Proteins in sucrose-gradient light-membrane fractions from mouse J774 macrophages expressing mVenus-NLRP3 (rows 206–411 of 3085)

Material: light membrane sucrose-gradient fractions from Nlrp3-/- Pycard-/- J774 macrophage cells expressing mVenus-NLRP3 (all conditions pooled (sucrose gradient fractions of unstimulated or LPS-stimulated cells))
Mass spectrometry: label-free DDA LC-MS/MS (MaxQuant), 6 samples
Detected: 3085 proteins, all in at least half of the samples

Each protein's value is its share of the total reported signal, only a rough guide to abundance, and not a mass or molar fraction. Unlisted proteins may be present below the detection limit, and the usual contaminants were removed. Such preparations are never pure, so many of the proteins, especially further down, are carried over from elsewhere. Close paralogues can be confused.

2'-5'-oligoadenylate synthase 3 (Oas3): 0.1%, known location: cytoplasm and nucleus; Coatomer subunit gamma-1 (Copg1): 0.1%, known location: cytoplasm and cytosol; BOS complex subunit NOMO1 (Nomo1): 0.098%, known location: endoplasmic reticulum; Galectin-3 (Lgals3): 0.097%, known location: cytoplasm and nucleus; E3 ubiquitin/ISG15 ligase TRIM25 (Trim25): 0.097%, known location: cytoplasm and stress granule; Large ribosomal subunit protein eL28 (Rpl28): 0.097%, known location: cytoplasm; Heat shock 70 kDa protein 14 (Hspa14): 0.097%, known location: cytoplasm and cytosol; Endoplasmic reticulum aminopeptidase 1 (Erap1): 0.097%, known location: endoplasmic reticulum; Actin-related protein 2/3 complex subunit 2 (Arpc2): 0.096%, known location: cytoplasm and cytoskeleton; Protein ERGIC-53 (Lman1): 0.096%, known location: endoplasmic reticulum and Golgi.
Structural maintenance of chromosomes protein 2 (Smc2): 0.096%, known location: nucleus and cytoplasm; N-alpha-acetyltransferase 15, NatA auxiliary subunit (Naa15): 0.095%, known location: cytoplasm and nucleus; Coronin-1A (Coro1a): 0.095%, known location: cytoplasm and cytoskeleton; ATP-binding cassette sub-family F member 2 (Abcf2): 0.095%; 26S proteasome non-ATPase regulatory subunit 7 (Psmd7): 0.094%; Poly(rC)-binding protein 1 (Pcbp1): 0.094%, known location: nucleus and cytoplasm; Prelamin-A/C (Lmna): 0.094%, known location: nucleus and nucleoplasm; Leucine-rich repeat-containing protein 59 (Lrrc59): 0.093%, known location: microsome membrane and endoplasmic reticulum; Ubiquitin-associated protein 2-like (Ubap2l): 0.093%, known location: nucleus and chromosome; Actin-related protein 3 (Actr3): 0.092%, known location: cytoplasm and cytoskeleton.
Plastin-2 (Lcp1): 0.09%, known location: cytoplasm and cytoskeleton; ATP-binding cassette sub-family F member 1 (Abcf1): 0.09%, known location: cytoplasm and nucleus; Macrophage-expressed gene 1 protein (Mpeg1): 0.09%, known location: cytoplasmic vesicle membrane and cytoplasmic vesicle; Small ribosomal subunit protein eS28 (Rps28): 0.09%, known location: cytoplasm and cytosol; Fructose-bisphosphate aldolase A (Aldoa): 0.089%, known location: cytoplasm and myofibril; Large ribosomal subunit protein uL15 (Rpl27a): 0.089%, known location: cytoplasm; Large ribosomal subunit protein uL13 (Rpl13a): 0.089%, known location: cytoplasm; Translocon-associated protein subunit delta (Ssr4): 0.089%, known location: endoplasmic reticulum; ATP synthase F(1) complex subunit alpha, mitochondrial (Atp5f1a): 0.088%, known location: mitochondrion and cell membrane; Small ribosomal subunit protein eS25 (Rps25): 0.088%, known location: cytoplasm.
Large ribosomal subunit protein eL24 (Rpl24): 0.088%, known location: cytoplasm; Eukaryotic translation initiation factor 4B (Eif4b): 0.088%; Cathepsin D (Ctsd): 0.088%, known location: lysosome and melanosome; UDP-glucuronosyltransferase 1A7 (Ugt1a7): 0.087%, known location: endoplasmic reticulum; Transmembrane protein 43 (Tmem43): 0.086%, known location: endoplasmic reticulum and nucleus; Vesicle-trafficking protein SEC22b (Sec22b): 0.085%, known location: endoplasmic reticulum and Golgi; Y-box-binding protein 1 (Ybx1): 0.085%, known location: cytoplasm and nucleus; Regulator of nonsense transcripts 1 (Upf1): 0.085%, known location: cytoplasm and p-body; Probable ATP-dependent RNA helicase DDX6 (Ddx6): 0.084%, known location: cytoplasm and p-body; Tubulin alpha-1B chain (Tuba1b): 0.084%, known location: cytoplasm and cytoskeleton.
Peroxiredoxin-4 (Prdx4): 0.084%, known location: cytoplasm and endoplasmic reticulum; Lymphocyte-specific protein 1 (Lsp1): 0.084%, known location: cell membrane; 14-3-3 protein epsilon (Ywhae): 0.084%, known location: nucleus and cytoplasm; DnaJ homolog subfamily C member 2 (Dnajc2): 0.084%, known location: nucleus and cytoplasm; Splicing factor 3B subunit 1 (Sf3b1): 0.084%, known location: nucleus; Large ribosomal subunit protein uL14 (Rpl23): 0.083%, known location: cytoplasm; U5 small nuclear ribonucleoprotein 200 kDa helicase (Snrnp200): 0.083%, known location: nucleus; 26S proteasome non-ATPase regulatory subunit 1 (Psmd1): 0.082%; Nucleophosmin (Npm1): 0.082%, known location: nucleus and nucleolus; Calumenin (Calu): 0.081%, known location: endoplasmic reticulum and Golgi.
Echinoderm microtubule-associated protein-like 4 (Eml4): 0.081%, known location: cytoplasm and cytoskeleton; N-alpha-acetyltransferase 25, NatB auxiliary subunit (Naa25): 0.081%, known location: cytoplasm; Large ribosomal subunit protein eL42 (Rpl36a): 0.08%, known location: cytoplasm; RNA transcription, translation and transport factor protein (RTRAF): 0.08%, known location: nucleus and cytoplasm; Eukaryotic translation initiation factor 1 (Eif1/Eif1b): 0.08%, known location: cytoplasm; Serine-threonine kinase receptor-associated protein (Strap): 0.079%, known location: cytoplasm and nucleus; Aminoacyl tRNA synthase complex-interacting multifunctional protein 1 (Aimp1): 0.079%, known location: nucleus and cytoplasm; Aminoacyl tRNA synthase complex-interacting multifunctional protein 2 (Aimp2): 0.079%, known location: cytoplasm and cytosol; Probable ATP-dependent RNA helicase DDX17 (Ddx17): 0.079%, known location: nucleus and nucleolus; Small ribosomal subunit protein eS26 (Rps26): 0.078%, known location: cytoplasm and cytosol.
Interferon-induced transmembrane protein 3 (Ifitm3): 0.078%, known location: cell membrane and late endosome membrane; Histone H3.2 (H3c2/H3-3a/H3-5): 0.077%, known location: nucleus and chromosome; Small ribosomal subunit protein eS21 (Rps21): 0.077%, known location: cytoplasm and cytosol; Splicing factor 3B subunit 3 (Sf3b3): 0.077%, known location: nucleus; Actin-related protein 2/3 complex subunit 4 (Arpc4): 0.076%, known location: cytoplasm and cytoskeleton; Large ribosomal subunit protein uL29 (Rpl35): 0.076%, known location: cytoplasm; Neutral cholesterol ester hydrolase 1 (Nceh1): 0.076%, known location: cell membrane and microsome; Large ribosomal subunit protein eL31 (Rpl31): 0.075%, known location: cytoplasm; Ribosomal protein eL22-like 1 (Rpl22l1): 0.075%; Brain acid soluble protein 1 (Basp1): 0.075%, known location: cell membrane and cell projection.
Coatomer subunit beta' (Copb2): 0.073%, known location: cytoplasm and cytosol; Alpha-2-macroglobulin receptor-associated protein (Lrpap1): 0.073%, known location: rough endoplasmic reticulum lumen and endoplasmic reticulum; Eukaryotic translation initiation factor 5A-1 (Eif5a/Eif5a2): 0.072%, known location: cytoplasm and nucleus; Midasin (Mdn1): 0.072%; BOS complex subunit NCLN (Ncln): 0.072%, known location: endoplasmic reticulum; Intermembrane lipid transfer protein VPS13C (Vps13c): 0.072%, known location: mitochondrion and lipid droplet; Lysosomal protective protein (Ctsa): 0.071%, known location: lysosome; Rho guanine nucleotide exchange factor 2 (Arhgef2): 0.071%, known location: cytoplasm and cytoskeleton; NADH-cytochrome b5 reductase 3 (Cyb5r3): 0.071%, known location: endoplasmic reticulum and mitochondrion; Oxysterol-binding protein-related protein 8 (Osbpl8): 0.071%, known location: endoplasmic reticulum and nucleus.
IgE-binding protein (Iap): 0.068%; CCR4-NOT transcription complex subunit 1 (Cnot1): 0.068%, known location: cytoplasm and p-body; Major vault protein (Mvp): 0.068%, known location: cytoplasm and nucleus; Guanine nucleotide-binding protein G(I)/G(S)/G(T) subunit beta-2 (Gnb2): 0.067%, known location: cytoplasm and perinuclear region; Peptidyl-prolyl cis-trans isomerase FKBP2 (Fkbp2): 0.067%, known location: endoplasmic reticulum; Ras-related protein Rap-1b (Rap1b): 0.067%, known location: cell membrane and cytoplasm; Formin-like protein 1 (Fmnl1): 0.066%, known location: cytoplasm and cell membrane; ATP-dependent RNA helicase A (Dhx9): 0.066%, known location: nucleus and nucleoplasm; RNA-binding protein FUS (Fus): 0.066%, known location: nucleus; Eukaryotic translation initiation factor 5B (Eif5b): 0.066%, known location: cytoplasm.
Glucosidase 2 subunit beta (Prkcsh): 0.066%, known location: endoplasmic reticulum; Pre-mRNA-processing-splicing factor 8 (Prpf8): 0.065%, known location: nucleus; Ras-related protein Rab-11B (Rab11b): 0.065%, known location: recycling endosome membrane and cytoplasmic vesicle; G-protein coupled receptor 84 (Gpr84): 0.065%, known location: cell membrane; Cofilin-1 (Cfl1): 0.065%, known location: nucleus and cytoplasm; Ras-related protein Rab-1A (Rab1a): 0.064%, known location: Golgi and endoplasmic reticulum; Large ribosomal subunit protein eL33 (Rpl35a): 0.063%, known location: cytoplasm; Poly(rC)-binding protein 2 (Pcbp2): 0.063%, known location: nucleus and cytoplasm; Serine hydroxymethyltransferase, mitochondrial (Shmt2): 0.063%, known location: mitochondrion and cytoplasm; Receptor-type tyrosine-protein phosphatase C (Ptprc): 0.062%, known location: cell membrane and membrane raft.
C-1-tetrahydrofolate synthase, cytoplasmic (Mthfd1): 0.06%, known location: cytoplasm; Leucyl-cystinyl aminopeptidase (Lnpep): 0.06%, known location: cell membrane and endomembrane system; Reticulon-3 (Rtn3): 0.06%, known location: endoplasmic reticulum and Golgi; Heme oxygenase 2 (Hmox2): 0.06%, known location: microsome membrane and endoplasmic reticulum; Actin-related protein 2 (Actr2): 0.06%, known location: cytoplasm and cytoskeleton; 26S proteasome regulatory subunit 6B (Psmc4): 0.06%, known location: cytoplasm and nucleus; F-actin-capping protein subunit alpha-2 (Capza2): 0.06%; Ras-related protein Rab-7a (Rab7a): 0.059%, known location: cytoplasmic vesicle and phagosome membrane; Alpha-taxilin (Txlna): 0.059%; Structural maintenance of chromosomes protein 3 (Smc3): 0.058%, known location: nucleus and chromosome.
Ras-related protein Rab-14 (Rab14): 0.057%, known location: recycling endosome and early endosome membrane; Signal peptidase complex subunit 2 (Spcs2): 0.057%, known location: endoplasmic reticulum; Protein transport protein Sec61 subunit alpha isoform 1 (Sec61a1): 0.057%, known location: endoplasmic reticulum; Actin-related protein 2/3 complex subunit 1B (Arpc1b): 0.057%, known location: cytoplasm and cytoskeleton; Dedicator of cytokinesis protein 10 (Dock10): 0.056%, known location: nucleus and cytoplasm; Microtubule-actin cross-linking factor 1, isoforms 1/2/3/4 (Macf1): 0.056%, known location: cytoplasm and cytoskeleton; DNA repair nuclease/redox regulator APEX1 (Apex1): 0.056%, known location: nucleus and nucleolus; Protein RCC2 (Rcc2): 0.055%, known location: nucleus and nucleolus; Endoplasmic reticulum resident protein 29 (Erp29): 0.055%, known location: endoplasmic reticulum and melanosome; Mannosyl-oligosaccharide glucosidase (Mogs): 0.055%, known location: endoplasmic reticulum.
Zinc finger CCCH domain-containing protein 15 (Zc3h15): 0.055%, known location: cytoplasm and nucleus; Small nuclear ribonucleoprotein Sm D1 (Snrpd1): 0.055%, known location: cytoplasm and cytosol; Eukaryotic translation initiation factor 4E (Eif4e): 0.054%, known location: cytoplasm and p-body; 14-3-3 protein gamma (Ywhag): 0.054%, known location: cytoplasm and cytosol; Alpha-actinin-4 (Actn4): 0.054%, known location: nucleus and cytoplasm; 26S proteasome regulatory subunit 4 (Psmc1): 0.054%, known location: cytoplasm and nucleus; High mobility group protein B2 (Hmgb2): 0.053%, known location: nucleus and chromosome; 26S proteasome non-ATPase regulatory subunit 13 (Psmd13): 0.053%; Cytoplasmic FMR1-interacting protein 1 (Cyfip1): 0.053%, known location: cytoplasm and perinuclear region; 26S proteasome non-ATPase regulatory subunit 11 (Psmd11): 0.053%.
Structural maintenance of chromosomes protein 1A (Smc1a): 0.052%, known location: nucleus and chromosome; Pre-rRNA-processing protein TSR1 homolog (Tsr1): 0.051%, known location: nucleus and nucleolus; 26S proteasome regulatory subunit 8 (Psmc5): 0.051%, known location: cytoplasm and nucleus; Amino acid transporter heavy chain SLC3A2 (Slc3a2): 0.051%, known location: apical cell membrane and cell membrane; Coatomer subunit epsilon (Cope): 0.051%, known location: cytoplasm and Golgi; ELAV-like protein 1 (Elavl1): 0.051%, known location: cytoplasm and nucleus; Eukaryotic initiation factor 4A-III (Eif4a3): 0.051%, known location: nucleus and cytoplasm; Microtubule-associated protein 4 (Map4): 0.051%, known location: cytoplasm and cytoskeleton; Dolichyl-diphosphooligosaccharide--protein glycosyltransferase subunit STT3A (Stt3a): 0.051%, known location: endoplasmic reticulum; NADPH oxidase 2 (Cybb): 0.05%, known location: cell membrane.
Heterogeneous nuclear ribonucleoprotein A0 (Hnrnpa0): 0.05%, known location: nucleus; Thioredoxin domain-containing protein 5 (Txndc5): 0.05%, known location: endoplasmic reticulum; Importin subunit beta-1 (Kpnb1): 0.05%, known location: cytoplasm and nucleus; WD repeat-containing protein 1 (Wdr1): 0.05%, known location: cytoplasm and cytoskeleton; Synaptic vesicle membrane protein VAT-1 homolog (Vat1): 0.05%, known location: cytoplasm and mitochondrion; Sphingosine-1-phosphate lyase 1 (Sgpl1): 0.05%, known location: endoplasmic reticulum; Heme oxygenase 1 (Hmox1): 0.049%, known location: endoplasmic reticulum; Delta(14)-sterol reductase LBR (Lbr): 0.049%, known location: nucleus and cytoplasm; Serum paraoxonase/lactonase 3 (Pon3): 0.049%, known location: secreted and extracellular space; 26S proteasome non-ATPase regulatory subunit 6 (Psmd6): 0.049%.
Ras-related protein Rab-5C (Rab5c): 0.049%, known location: cell membrane and early endosome membrane; Myosin light polypeptide 6 (Myl6): 0.049%; Fatty acyl-CoA reductase 1 (Far1): 0.048%, known location: peroxisome; Enhancer of mRNA-decapping protein 4 (Edc4): 0.048%, known location: cytoplasm and p-body; ATP-binding cassette sub-family D member 3 (Abcd3): 0.048%, known location: peroxisome; ADP-dependent glucokinase (Adpgk): 0.047%, known location: secreted; Very-long-chain enoyl-CoA reductase (Tecr): 0.047%, known location: endoplasmic reticulum; N-alpha-acetyltransferase 10 (Naa10): 0.047%, known location: cytoplasm and nucleus; Ataxin-2-like protein (Atxn2l): 0.047%, known location: membrane and cytoplasm; Huntingtin-interacting protein K (Hypk): 0.047%, known location: nucleus and cytoplasm.
Aspartyl/asparaginyl beta-hydroxylase (Asph): 0.046%, known location: endoplasmic reticulum and sarcoplasmic reticulum membrane; CD44 antigen (Cd44): 0.046%, known location: cell membrane and cell projection; DnaJ homolog subfamily B member 11 (Dnajb11): 0.046%, known location: endoplasmic reticulum; Long-chain-fatty-acid--CoA ligase 4 (Acsl4): 0.046%, known location: mitochondrion and peroxisome; Non-selective voltage-gated ion channel VDAC2 (Vdac2): 0.046%, known location: mitochondrion and membrane; Microtubule-associated serine/threonine-protein kinase 4 (Mast4): 0.045%, known location: cytoplasm; Tyrosine-protein phosphatase non-receptor type 6 (Ptpn6): 0.045%, known location: cytoplasm and nucleus; Vacuolar protein sorting-associated protein 29 (Vps29): 0.045%, known location: cytoplasm and membrane; Retinol dehydrogenase 11 (Rdh11): 0.045%, known location: endoplasmic reticulum; Exosome RNA helicase MTR4 (Mtrex): 0.045%, known location: nucleus and nucleoplasm.
Developmentally-regulated GTP-binding protein 1 (Drg1): 0.045%, known location: nucleus and cytoplasm; Protein S100-A4 (S100a4): 0.045%, known location: secreted and nucleus; Integrin beta-1 (Itgb1): 0.045%, known location: cell membrane and cell projection; Sterol carrier protein 2 (Scp2): 0.045%, known location: cytoplasm and peroxisome; F-actin-capping protein subunit alpha-1 (Capza1): 0.045%, known location: cytoplasm and cytoskeleton; Mesencephalic astrocyte-derived neurotrophic factor (Manf): 0.045%, known location: secreted and endoplasmic reticulum; Histone-binding protein RBBP7 (Rbbp7): 0.044%, known location: nucleus; Casein kinase II subunit alpha (Csnk2a1): 0.044%, known location: nucleus; Condensin-2 complex subunit G2 (Ncapg2): 0.044%, known location: nucleus; RNA-binding protein FXR1 (Fxr1): 0.044%, known location: cytoplasm and cytoplasmic ribonucleoprotein granule.
Large ribosomal subunit protein eL34 (Rpl34): 0.044%, known location: cytoplasm and cytosol; Tapasin (Tapbp): 0.044%, known location: endoplasmic reticulum; Macrophage-capping protein (Capg): 0.044%, known location: nucleus and cytoplasm; Interferon-induced, double-stranded RNA-activated protein kinase (Eif2ak2): 0.043%, known location: cytoplasm and nucleus; H-2 class I histocompatibility antigen, D-D alpha chain (H2-D1): 0.043%, known location: membrane; Vesicle-fusing ATPase (Nsf): 0.043%, known location: cytoplasm; Beta-hexosaminidase subunit alpha (Hexa): 0.042%, known location: lysosome; Endoplasmic reticulum-Golgi intermediate compartment protein 1 (Ergic1): 0.042%, known location: endoplasmic reticulum and Golgi; Protein PRRC2C (Prrc2c): 0.042%, known location: cytoplasm and stress granule; Surfeit locus protein 4 (Surf4): 0.042%, known location: endoplasmic reticulum and Golgi.
26S proteasome regulatory subunit 7 (Psmc2): 0.041%, known location: cytoplasm; ERO1-like protein alpha (Ero1a): 0.041%, known location: endoplasmic reticulum and Golgi; Polypyrimidine tract-binding protein 3 (Ptbp3): 0.041%; Prostaglandin G/H synthase 1 (Ptgs1): 0.041%, known location: microsome membrane and endoplasmic reticulum; Eukaryotic translation initiation factor 5 (Eif5): 0.041%, known location: cytoplasm; Sterol-4-alpha-carboxylate 3-dehydrogenase, decarboxylating (Nsdhl): 0.041%, known location: endoplasmic reticulum and lipid droplet; Adhesion G protein-coupled receptor E1 (Adgre1): 0.041%, known location: cell membrane; Tubulin beta-5 chain (Tubb5): 0.041%, known location: cytoplasm and cytoskeleton; 26S proteasome regulatory subunit 10B (Psmc6): 0.041%, known location: cytoplasm and nucleus; Rab11 family-interacting protein 1 (Rab11fip1): 0.041%, known location: recycling endosome and cytoplasmic vesicle.
Tubulin gamma-1 chain (Tubg1/Tubg2): 0.041%, known location: cytoplasm and cytoskeleton; Catenin delta-1 (Ctnnd1): 0.041%, known location: cell junction and adherens junction; N-alpha-acetyltransferase 50 (Naa50): 0.041%, known location: cytoplasm and nucleus; Small ribosomal subunit protein eS27 (Rps27): 0.04%, known location: cytoplasm and nucleus; Condensin-2 complex subunit D3 (Ncapd3): 0.04%, known location: nucleus; RuvB-like 2 (Ruvbl2): 0.04%, known location: nucleus and nucleoplasm.